## Arabidopsis thaliana OMA1 Mitochondrial metalloendopeptidase OMA1

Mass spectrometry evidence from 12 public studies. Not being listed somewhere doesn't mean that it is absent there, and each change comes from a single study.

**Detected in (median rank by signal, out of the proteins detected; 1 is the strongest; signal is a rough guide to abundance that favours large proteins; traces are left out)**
seed — #1000 of 7800 (1 study)
dry seed — #1200 of 2800 (1 study)
cell suspension culture — #2800 of 4800 (1 study)
root — #3300 of 6200 (4 studies, 1400 to 5400)
cultured cells — #3300 of 5100 (2 studies, 2200 to 4400)

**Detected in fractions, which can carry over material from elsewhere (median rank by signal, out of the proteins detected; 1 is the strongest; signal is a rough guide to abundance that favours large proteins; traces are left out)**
root, plasma membrane — #1200 of 4800 (1 study)
seed, polysomes — #1200 of 5300 (1 study)

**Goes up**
nitrogen starvation vs control with nitrogen, in atg5 knockout — Arabidopsis thaliana plants — 1.8× (n=4)
nitrogen starvation vs control with nitrogen, in atg7 knockout — Arabidopsis thaliana plants — 1.7× (n=4)

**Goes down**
phosphate vs phosphate-starved — Arabidopsis thaliana suspension cell cultures — 1.7× (n=4)